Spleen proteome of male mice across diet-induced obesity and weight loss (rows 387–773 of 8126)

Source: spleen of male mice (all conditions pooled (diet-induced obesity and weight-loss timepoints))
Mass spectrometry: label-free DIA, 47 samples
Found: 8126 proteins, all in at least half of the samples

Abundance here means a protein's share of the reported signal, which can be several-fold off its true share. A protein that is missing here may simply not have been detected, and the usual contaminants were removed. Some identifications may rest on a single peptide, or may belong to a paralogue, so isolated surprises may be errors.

Ca3 [P16015]; 0.032%
Spcs3 [Q6ZWQ7]; 0.032%
Tuba4a [P68368]; 0.032%
Pyhin1 [Q8BV49]; 0.032%
Ckb [Q04447]; 0.032%
Hnrnpul2 [Q00PI9]; 0.032%
Trim28 [Q62318]; 0.032%
Impa1 [O55023]; 0.032%
Phgdh [Q61753]; 0.032%
Rbm3 [O89086]; 0.032%
Alyref [O08583]; 0.032%
Atp5pb [Q9CQQ7]; 0.032%
Vat1 [Q62465]; 0.032%
Cmpk1 [Q9DBP5]; 0.032%
Tuba3a [P05214]; 0.031%
Hnrnpdl [Q9Z130]; 0.031%
Sh3bgrl [Q9JJU8]; 0.031%
Hprt1 [P00493]; 0.031%
Phb2 [O35129]; 0.031%
Dars1 [Q922B2]; 0.031%
Rpl34 [Q9D1R9]; 0.031%
Pzp [Q61838]; 0.031%
Idh2 [P54071]; 0.031%
Rab1a [P62821]; 0.031%
Rsu1 [Q01730]; 0.031%
Rpn2 [Q9DBG6]; 0.031%
Rps26 [P62855]; 0.031%
Slc25a4 [P48962]; 0.031%
Rab5c [P35278]; 0.031%
Capg [P24452]; 0.031%
Ostf1 [Q62422]; 0.031%
Psma2 [P49722]; 0.03%
Cul4b [A2A432]; 0.03%
Flnc [Q8VHX6]; 0.03%
U2af2 [P26369]; 0.03%
Nop56 [Q9D6Z1]; 0.03%
Rpl24 [Q8BP67]; 0.03%
Eef1b [O70251]; 0.03%
Anxa4 [P97429]; 0.03%
Atp5po [Q9DB20]; 0.03%
Cat [P24270]; 0.03%
Col1a1 [P11087]; 0.03%
Etfa [Q99LC5]; 0.03%
Sfpq [Q8VIJ6]; 0.029%
Ptpa [P58389]; 0.029%
Cct6a [P80317]; 0.029%
Rpl3 [P27659]; 0.029%
Rps27 [Q6ZWU9]; 0.029%
Hp1bp3 [Q3TEA8]; 0.029%
Hpx [Q91X72]; 0.029%
Vars1 [Q9Z1Q9]; 0.029%
Uqcrc2 [Q9DB77]; 0.029%
Blvra [Q9CY64]; 0.029%
Esyt1 [Q3U7R1]; 0.029%
Khdrbs1 [Q60749]; 0.029%
Pml [Q60953]; 0.028%
Zng1 [Q8VEH6]; 0.028%
Anp32e [P97822]; 0.028%
Atp1a1 [Q8VDN2]; 0.028%
B2m [P01887]; 0.028%
Ptprc [P06800]; 0.028%
Ddx17 [Q501J6]; 0.028%
St13 [Q99L47]; 0.028%
Ddost [O54734]; 0.027%
Srsf4 [Q8VE97]; 0.027%
Rpl10 [Q6ZWV3]; 0.027%
Psmb2 [Q9R1P3]; 0.027%
Mtpn [P62774]; 0.027%
Xrn1 [P97789]; 0.027%
Lap3 [Q9CPY7]; 0.027%
Banf1 [O54962]; 0.027%
Coro1b [Q9WUM3]; 0.027%
Hmga1 [P17095]; 0.027%
Cbx3 [P23198]; 0.027%
Acaa2 [Q8BWT1]; 0.027%
Sarnp [Q9D1J3]; 0.027%
Ppp2r1a [Q76MZ3]; 0.027%
Actr3b [Q641P0]; 0.027%
Nono [Q99K48]; 0.027%
Hadha [Q8BMS1]; 0.027%
Serpini2 [Q9JK88]; 0.027%
Rpl5 [P47962]; 0.027%
Itgb1 [P09055]; 0.027%
Ogdh [Q60597]; 0.027%
Ig heavy chain V region AC38 205.12 (P06330); 0.026%
Ppp2cb [P62715]; 0.026%
Rhog [P84096]; 0.026%
Arpc5l [Q9D898]; 0.026%
S100a11 [P50543]; 0.026%
Mfap4 [Q9D1H9]; 0.026%
Ywhaq [P68254]; 0.026%
Rpl29 [P47915]; 0.026%
Lipa [Q9Z0M5]; 0.026%
Plec [Q9QXS1]; 0.026%
Gstm7 [Q80W21]; 0.026%
Fkbp1a [P26883]; 0.026%
Tardbp [Q921F2]; 0.026%
Il16 [O54824]; 0.026%
Septin10 [Q8C650]; 0.026%
C1qbp [O35658]; 0.026%
Rps24 [P62849]; 0.026%
Sp100 [O35892]; 0.025%
Ppp1ca [P62137]; 0.025%
Mzb1 [Q9D8I1]; 0.025%
S100a4 [P07091]; 0.025%
Efhd2 [Q9D8Y0]; 0.025%
Creg1 [O88668]; 0.025%
Rnh1 [Q91VI7]; 0.025%
Rpl21 [O09167]; 0.025%
Sdha [Q8K2B3]; 0.025%
Nans [Q99J77]; 0.025%
Ddt [O35215]; 0.025%
Atp5mk [Q78IK2]; 0.025%
Fis1 [Q9CQ92]; 0.025%
Atp6v1b2 [P62814]; 0.025%
Mocs3 [A2BDX3]; 0.025%
Acp1 [Q9D358]; 0.025%
Prkcsh [O08795]; 0.025%
Anxa1 [P10107]; 0.025%
Syncrip [Q7TMK9]; 0.025%
Dek [Q7TNV0]; 0.025%
Rps6 [P62754]; 0.024%
Eif3c [Q8R1B4]; 0.024%
Fabp5 [Q05816]; 0.024%
Ehd4 [Q9EQP2]; 0.024%
Pnp [P23492]; 0.024%
Ranbp1 [P34022]; 0.024%
Hexb [P20060]; 0.024%
Cnn2 [Q08093]; 0.024%
Usp5 [P56399]; 0.024%
Eno3 [P21550]; 0.024%
Actr1a [P61164]; 0.024%
G6pdx [Q00612]; 0.024%
Arf4 [P61750]; 0.024%
Csk [P41241]; 0.023%
Aldh9a1 [Q9JLJ2]; 0.023%
Eef1d [P57776]; 0.023%
Lgals3 [P16110]; 0.023%
Pdha1 [P35486]; 0.023%
Hnrnpa0 [Q9CX86]; 0.023%
Septin9 [Q80UG5]; 0.023%
Got2 [P05202]; 0.023%
Cct7 [P80313]; 0.023%
Gpi [P06745]; 0.023%
Serpinb6 [Q60854]; 0.023%
Ighg2b [P01867]; 0.023%
Vdac3 [Q60931]; 0.023%
Alad [P10518]; 0.023%
Snrpd2 [P62317]; 0.023%
Crip1 [P63254]; 0.023%
Serbp1 [Q9CY58]; 0.023%
Hyou1 [Q9JKR6]; 0.023%
Ssr1 [Q9CY50]; 0.022%
Snrpg [P62309]; 0.022%
Lgals1 [P16045]; 0.022%
Ddx21 [Q9JIK5]; 0.022%
Ehd3 [Q9QXY6]; 0.022%
Cyb5r3 [Q9DCN2]; 0.022%
Sec61a1 [P61620]; 0.022%
Pld4 [Q8BG07]; 0.022%
Dnm2 [P39054]; 0.022%
Stx7 [O70439]; 0.022%
Ube2d2 [P62838]; 0.022%
Bin2 [D3Z6Q9]; 0.022%
Cd47 [Q61735]; 0.022%
Ig kappa chain V-VI region NQ2-6.1 (P04945); 0.022%
Mtco2 [P00405]; 0.022%
Nap1l4 [Q78ZA7]; 0.022%
Snrpe [P62305]; 0.022%
Thy1 [P01831]; 0.022%
Eif4a3 [Q91VC3]; 0.022%
Tubb2a [Q7TMM9]; 0.022%
Clta [O08585]; 0.022%
H2bc26/H2bu2 [Q8CGP0]; 0.021%
Arhgef1 [Q61210]; 0.021%
Sorbs2 [Q3UTJ2]; 0.021%
Hdac1 [O09106]; 0.021%
Snx2 [Q9CWK8]; 0.021%
Acat1 [Q8QZT1]; 0.021%
Hebp1 [Q9R257]; 0.021%
Ssb [P32067]; 0.021%
Nsf [P46460]; 0.021%
Sar1b [Q9CQC9]; 0.021%
Pfn3 [Q9DAD6]; 0.021%
Vps35 [Q9EQH3]; 0.021%
Ndufs1 [Q91VD9]; 0.021%
Parp1 [P11103]; 0.021%
Acp5 [Q05117]; 0.021%
Acsf2 [Q8VCW8]; 0.021%
Sec61b [Q9CQS8]; 0.021%
Gsr [P47791]; 0.021%
Psmb4 [P99026]; 0.021%
Fubp1 [Q91WJ8]; 0.021%
Armcx3 [Q8BHS6]; 0.021%
Naga [Q9QWR8]; 0.021%
Syngr2 [O55101]; 0.021%
Snx5 [Q9D8U8]; 0.021%
Eif3e [P60229]; 0.021%
Itgb2 [P11835]; 0.021%
Ehd1 [Q9WVK4]; 0.02%
Dlst [Q9D2G2]; 0.02%
Mthfd1 [Q922D8]; 0.02%
Tubb2b [Q9CWF2]; 0.02%
Dld [O08749]; 0.02%
Col14a1 [Q80X19]; 0.02%
Pgls [Q9CQ60]; 0.02%
Akr1a1 [Q9JII6]; 0.02%
Pygm [Q9WUB3]; 0.02%
Lmnb2 [P21619]; 0.02%
Ruvbl2 [Q9WTM5]; 0.02%
Gar1 [Q9CY66]; 0.02%
Hspg2 [Q05793]; 0.02%
Cd36 [Q08857]; 0.02%
Atp5mj [P56379]; 0.02%
Atox1 [O08997]; 0.02%
Swap70 [Q6A028]; 0.02%
Eif1b [Q9CXU9]; 0.02%
Rab14 [Q91V41]; 0.02%
Elob [P62869]; 0.02%
Ctsa [P16675]; 0.02%
Stmn1 [P54227]; 0.02%
Txnl1 [Q8CDN6]; 0.02%
Snrpn [P63163]; 0.02%
Dpysl3 [Q62188]; 0.02%
Rps29 [P62274]; 0.02%
Rpl30 [P62889]; 0.02%
Snrnp70 [Q62376]; 0.02%
Lsp1 [P19973]; 0.02%
Hmgn2 [P09602]; 0.02%
Snx1 [Q9WV80]; 0.02%
Tapbp [Q9R233]; 0.02%
Copb2 [O55029]; 0.02%
Cyb5a [P56395]; 0.02%
Rrbp1 [Q99PL5]; 0.02%
Camp [P51437]; 0.02%
Uggt1 [Q6P5E4]; 0.02%
Lamp1 [P11438]; 0.019%
Lum [P51885]; 0.019%
Rab8a [P55258]; 0.019%
Anxa7 [Q07076]; 0.019%
Arcn1 [Q5XJY5]; 0.019%
Got1 [P05201]; 0.019%
Ltf [P08071]; 0.019%
Vasp [P70460]; 0.019%
Mapre1 [Q61166]; 0.019%
Fkbp2 [P45878]; 0.019%
Rap1b [Q99JI6]; 0.019%
Cd68 [P31996]; 0.019%
Arf5 [P84084]; 0.019%
Cox6c [Q9CPQ1]; 0.019%
Eif3a [P23116]; 0.019%
Lsm3 [P62311]; 0.019%
Mybbp1a [Q7TPV4]; 0.019%
Psmd3 [P14685]; 0.019%
Sdhb [Q9CQA3]; 0.019%
Prps1 [Q9D7G0]; 0.019%
Sptbn1 [Q62261]; 0.019%
Tra2b [P62996]; 0.019%
Anxa3 [O35639]; 0.019%
Ganab [Q8BHN3]; 0.019%
Srm [Q64674]; 0.019%
Ig gamma-2A chain C region secreted form (P01864); 0.019%
Pi4ka [E9Q3L2]; 0.019%
Atp1a3 [Q6PIC6]; 0.019%
Cct5 [P80316]; 0.018%
Tsn [Q62348]; 0.018%
Dbnl [Q62418]; 0.018%
Coro7 [Q9D2V7]; 0.018%
C3 [P01027]; 0.018%
Cand1 [Q6ZQ38]; 0.018%
Twf2 [Q9Z0P5]; 0.018%
Psmc2 [P46471]; 0.018%
Mpp1 [P70290]; 0.018%
Rcc1 [Q8VE37]; 0.018%
Tinagl1 [Q99JR5]; 0.018%
Eif2s1 [Q6ZWX6]; 0.018%
Acadl [P51174]; 0.018%
Septin7 [O55131]; 0.018%
Eif3b [Q8JZQ9]; 0.018%
Grb2 [Q60631]; 0.018%
Arl8a [Q8VEH3]; 0.018%
Ahsp [Q9CY02]; 0.018%
Bcat2 [O35855]; 0.018%
Mylk [Q6PDN3]; 0.018%
Elavl1 [P70372]; 0.018%
Dhx9 [O70133]; 0.018%
Atp1b3 [P97370]; 0.018%
Mif [P34884]; 0.018%
Glrx [Q9QUH0]; 0.018%
Idh3a [Q9D6R2]; 0.018%
Ddx3x [Q62167]; 0.018%
Kctd12 [Q6WVG3]; 0.018%
Ass1 [P16460]; 0.018%
Ndufa4 [Q62425]; 0.018%
Cse1l [Q9ERK4]; 0.018%
Usp14 [Q9JMA1]; 0.018%
Rttn [Q8R4Y8]; 0.017%
Spcs2 [Q9CYN2]; 0.017%
Jchain [P01592]; 0.017%
Rab2a [P53994]; 0.017%
Cd99 [Q8VCN6]; 0.017%
Glo1 [Q9CPU0]; 0.017%
Rpl36a [P83882]; 0.017%
Pafah1b1 [P63005]; 0.017%
Uqcrb [Q9D855]; 0.017%
Hdgf [P51859]; 0.017%
Lrrc59 [Q922Q8]; 0.017%
Ak2 [Q9WTP6]; 0.017%
Copa [Q8CIE6]; 0.017%
Oxct1 [Q9D0K2]; 0.017%
Pdcd4 [Q61823]; 0.017%
Cpne1 [Q8C166]; 0.017%
Api5 [O35841]; 0.017%
Copb1 [Q9JIF7]; 0.017%
Psmd7 [P26516]; 0.017%
Sec11a [Q9R0P6]; 0.017%
Dazap1 [Q9JII5]; 0.017%
Ank1 [Q02357]; 0.017%
Stk24 [Q99KH8]; 0.017%
Eif6 [O55135]; 0.017%
Acadm [P45952]; 0.017%
Ndufa13 [Q9ERS2]; 0.017%
Acads [Q07417]; 0.017%
Eif4h [Q9WUK2]; 0.017%
Gdi1 [P50396]; 0.017%
Acyp1 [P56376]; 0.017%
Aldh1b1 [Q9CZS1]; 0.017%
Hsd17b10 [O08756]; 0.017%
Decr1 [Q9CQ62]; 0.017%
Tmod3 [Q9JHJ0]; 0.017%
Hk1 [P17710]; 0.017%
Ppid [Q9CR16]; 0.017%
Vav1 [P27870]; 0.017%
Tpd52l2 [Q9CYZ2]; 0.017%
Vps26a [P40336]; 0.017%
Snrpa1 [P57784]; 0.017%
Eif2s3y [Q9Z0N2]; 0.017%
Tap2 [P36371]; 0.017%
Gda [Q9R111]; 0.016%
Rps27l [Q6ZWY3]; 0.016%
Pgm2 [Q7TSV4]; 0.016%
Xpo1 [Q6P5F9]; 0.016%
Otub1 [Q7TQI3]; 0.016%
Cyc1 [Q9D0M3]; 0.016%
Rpl39 [P62892]; 0.016%
Nars1 [Q8BP47]; 0.016%
Rps15 [P62843]; 0.016%
Ifi204 [P0DOV2]; 0.016%
Hm13 [Q9D8V0]; 0.016%
Glod4 [Q9CPV4]; 0.016%
Psmd4 [O35226]; 0.016%
Isyna1 [Q9JHU9]; 0.016%
Top2b [Q64511]; 0.016%
Suclg2 [Q9Z2I8]; 0.016%
Dcps [Q9DAR7]; 0.016%
Cct6b [Q61390]; 0.016%
Fn1 [P11276]; 0.016%
Plcg2 [Q8CIH5]; 0.016%
Cpne3 [Q8BT60]; 0.016%
Hbb-bh1 [P04444]; 0.016%
Bcap31 [Q61335]; 0.016%
Ahsa1 [Q8BK64]; 0.016%
Dnpep [Q9Z2W0]; 0.016%
Nt5c [Q9JM14]; 0.016%
Gart [Q64737]; 0.016%
Dbi [P31786]; 0.016%
Prkaca [P05132]; 0.016%
Dad1 [P61804]; 0.016%
Nudc [O35685]; 0.016%
Tap1 [P21958]; 0.016%
Dock2 [Q8C3J5]; 0.016%
Tmed9 [Q99KF1]; 0.016%
Sptb [P15508]; 0.016%
Rad23b [P54728]; 0.016%
Basp1 [Q91XV3]; 0.016%
Pdhb [Q9D051]; 0.016%
Mtdh [Q80WJ7]; 0.016%
Rps21 [Q9CQR2]; 0.016%
Stt3a [P46978]; 0.016%
Pcna [P17918]; 0.016%
Sfxn3 [Q91V61]; 0.016%
Dpp3 [Q99KK7]; 0.016%
Pip4k2a [O70172]; 0.016%
Pdlim1 [O70400]; 0.016%
Clic4 [Q9QYB1]; 0.016%
Emilin1 [Q99K41]; 0.015%
Fkbp3 [Q62446]; 0.015%